== iscS (Cysteine desulfurase IscS) in Proteus mirabilis ==

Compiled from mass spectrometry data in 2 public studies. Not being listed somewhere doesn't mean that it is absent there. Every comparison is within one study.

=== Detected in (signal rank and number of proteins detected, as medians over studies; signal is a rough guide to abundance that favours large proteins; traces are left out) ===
cultured cells: rank 79 of 1700 (1 study)
biofilm (Proteus mirabilis with Escherichia coli with Enterococcus faecalis): rank 400 of 5700 (1 study)
biofilm (Proteus mirabilis with Enterococcus faecalis): rank 450 of 5000 (1 study)
biofilm (Proteus mirabilis with Escherichia coli): rank 470 of 5300 (1 study)